## Aztreonam response of the beta-lactam-resistant Pseudomonas aeruginosa isolate LESB58

Aztreonam is a monobactam beta-lactam that inhibits penicillin-binding protein 3, which builds the septal cell wall, so that susceptible cells stop dividing and filament. The highly resistant epidemic isolate LESB58 was exposed to 512 µg/mL aztreonam, its minimum inhibitory concentration, for 4 h. It was compared with untreated cells harvested at 4 h.

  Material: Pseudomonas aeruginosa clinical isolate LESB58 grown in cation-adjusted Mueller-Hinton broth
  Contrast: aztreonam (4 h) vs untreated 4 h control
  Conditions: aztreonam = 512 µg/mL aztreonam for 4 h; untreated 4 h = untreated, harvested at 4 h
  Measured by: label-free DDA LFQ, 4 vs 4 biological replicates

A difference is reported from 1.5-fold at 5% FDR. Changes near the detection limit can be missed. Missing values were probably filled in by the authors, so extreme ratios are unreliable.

Of 2850 proteins tested, 15 were higher and 97 lower in “aztreonam” than in “untreated 4 h”.

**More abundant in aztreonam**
  PA4582 – Band 7 domain-containing protein  2.7×, 4/4 agree, q=0.01
  PA1662 – Probable ClpA/B-type protease  2.4×, 4/4 agree, q=0.04
  PA0285 – cyclic-guanylate-specific phosphodiesterase  2×, 4/4 agree, q=0.01
  phzE1 – anthranilate synthase  1.9×, 4/4 agree, q=0.001
  pqsA – Anthranilate--CoA ligase  1.9×, 4/4 agree, q=0.003
  PA3690 – P-type Zn(2+) transporter  1.8×, 4/4 agree, q=0.02
  phzC1 – Phospho-2-dehydro-3-deoxyheptonate aldolase  1.8×, 4/4 agree, q=0.003
  PA1048 – Probable outer membrane protein  1.8×, 4/4 agree, q=0.006
  PA3328 – Probable FAD-dependent monooxygenase  1.7×, 4/4 agree, q=0.004
  PA3330 – Probable short chain dehydrogenase  1.7×, 4/4 agree, q=0.008
  calB – Probable coniferyl aldehyde dehydrogenase  1.7×, 4/4 agree, q=0.009
  PA4880 – ferroxidase  1.6×, 4/4 agree, q=0.02
  PA4619 – Probable c-type cytochrome  1.6×, 4/4 agree, q=0.02
  PA1658 – Type VI secretion system contractile sheath large subunit  1.5×, 4/4 agree, q=0.003
  hcnC – Hydrogen cyanide synthase subunit HcnC  1.5×, 4/4 agree, q=0.03

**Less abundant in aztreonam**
  PA4500 – Dipeptide-binding protein  110×, 4/4 agree, q=0.0007
  PA0604 – Probable binding protein component of ABC transporter  56×, 4/4 agree, q=0.0003
  PA0542 – DUF1090 domain-containing protein  20×, 4/4 agree, q=0.002
  PA2659 – PepSY domain-containing protein  16×, 4/4 agree, q=0.0005
  PA5153 – Amino acid (Lysine/arginine/ornithine/histidine/octopine) ABC transporter periplasmic binding protein  16×, 4/4 agree, q=0.001
  PA0943 – Dehydrogenase  16×, 4/4 agree, q=0.004
  PA2034 – Methyltransferase domain-containing protein  15×, 4/4 agree, q=0.01
  eco – Ecotin  13×, 4/4 agree, q=0.006
  PA4739 – Osmotically-inducible protein Y  13×, 4/4 agree, q=4e-05
  PA4063 – DUF2796 domain-containing protein  13×, 4/4 agree, q=0.0005
  UPI0003D5AC24  13×, 4/4 agree, q=0.002
  aotJ – L-arginine-binding protein  13×, 4/4 agree, q=0.0003
  PA3003 – Peptidoglycan-binding protein CsiV  12×, 4/4 agree, q=0.0002
  PA4502 – Probable binding protein component of ABC transporter  12×, 4/4 agree, q=0.007
  azu – Azurin  11×, 4/4 agree, q=0.0006
  PA0315 – DUF4399 domain-containing protein  11×, 4/4 agree, q=2e-05
  cysP – Thiosulfate-binding protein  10×, 4/4 agree, q=0.002
  PA1342 – L-glutamate/L-aspartate-binding protein  10×, 4/4 agree, q=4e-06
  ppiA – Peptidyl-prolyl cis-trans isomerase A  9.9×, 4/4 agree, q=0.0007
  phuT – Heme-transport protein, PhuT  9.5×, 4/4 agree, q=0.0002
  dsbA – Thiol:disulfide interchange protein DsbA  9.4×, 4/4 agree, q=3e-05
  PA0781 – TonB-dependent receptor  9.3×, 4/4 agree, q=0.0005
  PA4107 – EF-hand domain-containing protein  9.2×, 4/4 agree, q=0.001
  PA5481 – Uncharacterized protein PA5481  9.2×, 4/4 agree, q=0.001
  PA5505 – Probable TonB-dependent receptor  9×, 4/4 agree, q=0.003
  PA2204 – Probable binding protein component of ABC transporter  8.9×, 4/4 agree, q=0.003
  PA2410 – Metal ABC transporter substrate-binding protein  8.8×, 4/4 agree, q=0.02
  cbpD – Chitin-binding protein CbpD  8.7×, 4/4 agree, q=9e-06
  aroQ – Monofunctional chorismate mutase  8.6×, 4/4 agree, q=0.009
  braC – Leucine-, isoleucine-, valine-, threonine-, and alanine-binding protein  8.4×, 4/4 agree, q=7e-06
  PA0754 – Tripartite tricarboxylate transporter substrate binding protein  8.1×, 4/4 agree, q=4e-05
  PA5330 – DUF4124 domain-containing protein  7.1×, 4/4 agree, q=0.001
  PA1287 – Glutathione peroxidase  6.5×, 4/4 agree, q=0.009
  PA0388 – DUF4426 domain-containing protein  6.4×, 4/4 agree, q=0.002
  PA3313 – Solute-binding protein family 3/N-terminal domain-containing protein  6.4×, 4/4 agree, q=0.02
  PA0423 – UPF0312 protein PA0423  6.2×, 4/4 agree, q=7e-06
  PA3190 – Probable sugar-binding periplasmic protein  5.8×, 4/4 agree, q=7e-06
  PA1005 – Putative beta-barrel assembly-enhancing protease  5.4×, 4/4 agree, q=0.03
  PA1171 – Probable transglycolase  5.2×, 4/4 agree, q=0.0002
  PA3931 – Methionine ABC transporter substrate-binding protein  5.2×, 4/4 agree, q=0.02
  PA5317 – Probable binding protein component of ABC dipeptide transporter  5.1×, 4/4 agree, q=0.03
  sodA – Superoxide dismutase [Mn]  5.1×, 4/4 agree, q=0.03
  PA5498 – High-affinity zinc uptake system protein ZnuA  4.9×, 4/4 agree, q=0.03
  spuD – Putrescine-binding periplasmic protein SpuD  4.6×, 4/4 agree, q=0.003
  PA0309 – DUF2059 domain-containing protein  4.5×, 4/4 agree, q=0.02
  PA3224 – 3-phosphoglycerate kinase  4.4×, 4/4 agree, q=0.03
  PA4453 – Toluene tolerance protein  4.3×, 4/4 agree, q=4e-05
  PA3350 – Flagella basal body P-ring formation protein FlgA  4.2×, 4/4 agree, q=0.02
  ggt – Glutathione hydrolase proenzyme  4.1×, 4/4 agree, q=0.001
  PA2044 – Cysteine protease  4.1×, 4/4 agree, q=0.002
  PA1624 – Uncharacterized protein PA1624  4×, 4/4 agree, q=0.0005
  UPI000188FF3B  4×, 4/4 agree, q=0.02
  PA1579 – Uncharacterized protein PA1579  3.3×, 4/4 agree, q=0.0002
  rubA1 – Rubredoxin-1  3.3×, 4/4 agree, q=0.03
  PA5217 – Probable binding protein component of ABC iron transporter PA5217  3.2×, 4/4 agree, q=4e-05
  PA0358 – Phospholipid/glycerol acyltransferase domain-containing protein  3.1×, 4/4 agree, q=0.04
  spuE – Spermidine-binding periplasmic protein SpuE  3.1×, 4/4 agree, q=0.001
  PA5139 – Solute-binding protein family 3/N-terminal domain-containing protein  3.1×, 4/4 agree, q=0.01
  PA3924 – Probable medium-chain acyl-CoA ligase  2.9×, 4/4 agree, q=0.02
  PA5076 – Probable binding protein component of ABC transporter  2.9×, 4/4 agree, q=0.0007
  UPI0001890027  2.9×, 4/4 agree, q=0.03
  PA2330 – Acyl-CoA dehydrogenase/oxidase N-terminal domain-containing protein  2.8×, 4/4 agree, q=0.003
  PA4348 – Metallo-beta-lactamase domain-containing protein  2.7×, 4/4 agree, q=0.01
  PA3611 – Secreted protein  2.6×, 4/4 agree, q=0.0003
  dsbC – Thiol:disulfide interchange protein  2.5×, 4/4 agree, q=0.002
  gcvP2 – Glycine dehydrogenase (decarboxylating) 2  2.5×, 4/4 agree, q=0.03
  PA5494 – DUF2782 domain-containing protein  2.5×, 4/4 agree, q=0.003
  prc – Periplasmic tail-specific protease  2.5×, 4/4 agree, q=0.003
  ppgL – Periplasmic gluconolactonase, PpgL  2.5×, 4/4 agree, q=0.008
  UPI000188FCCF  2.3×, 4/4 agree, q=0.004
  PA3836 – ABC transporter substrate-binding protein  2.3×, 4/4 agree, q=0.03
  PA3675 – DUF4197 domain-containing protein  2.2×, 4/4 agree, q=0.0007
  PA3413 – YebG family protein  2.2×, 4/4 agree, q=0.02
  PA0586 – SpoVR family protein  2.2×, 4/4 agree, q=0.004
  lolA – Outer-membrane lipoprotein carrier protein  2.2×, 4/4 agree, q=0.001
  PA4035 – FecR protein domain-containing protein  2.2×, 4/4 agree, q=0.02
  tesA – Esterase TesA  2.2×, 4/4 agree, q=0.03
  PA0460 – DUF2780 domain-containing protein  2.1×, 4/4 agree, q=0.0007
  prpD – 2-methylcitrate dehydratase  2.1×, 4/4 agree, q=0.05
  cioA – Cyanide insensitive terminal oxidase  2.1×, 4/4 agree, q=0.03
  PA2854 – L,D-TPase catalytic domain-containing protein  2.1×, 4/4 agree, q=0.003
  ppc – Phosphoenolpyruvate carboxylase  2×, 4/4 agree, q=0.02
  PA3347 – STAS domain-containing protein  2×, 4/4 agree, q=0.003
  sltB1 – Soluble lytic transglycosylase B  1.9×, 4/4 agree, q=0.01
  trxB2 – Thioredoxin reductase  1.9×, 4/4 agree, q=0.006
  PA2378 – Probable aldehyde dehydrogenase  1.9×, 4/4 agree, q=0.02
  surA – Chaperone SurA  1.9×, 4/4 agree, q=0.0009
  lasI – Acyl-homoserine-lactone synthase  1.9×, 4/4 agree, q=0.03
  ratA – Ribosome association toxin RatA  1.8×, 4/4 agree, q=0.004
  PA5138 – Solute-binding protein family 3/N-terminal domain-containing protein  1.8×, 4/4 agree, q=0.04
  PA4078 – Probable nonribosomal peptide synthetase  1.8×, 4/4 agree, q=0.001
  betA – Oxygen-dependent choline dehydrogenase  1.7×, 4/4 agree, q=0.02
  nrdJb – ribonucleoside-diphosphate reductase  1.7×, 4/4 agree, q=0.01
  PA3040 – DUF883 domain-containing protein  1.6×, 4/4 agree, q=0.03
  mmsB – 3-hydroxyisobutyrate dehydrogenase  1.6×, 4/4 agree, q=0.02
  trxA – Thioredoxin  1.6×, 4/4 agree, q=0.0003
  PA1052 – Glycerate kinase  1.5×, 4/4 agree, q=0.03

The decreases are dominated by periplasmic proteins: substrate-binding proteins of ABC transporters, azurin, ecotin and the housekeeping folding catalysts DsbA and PpiA. Because the periplasm drops as a whole, part of this may reflect loss of periplasmic content from cells with a damaged envelope rather than lower expression. The increases are modest and include phenazine and quinolone-signal biosynthesis enzymes (PhzC1, PhzE1, PqsA).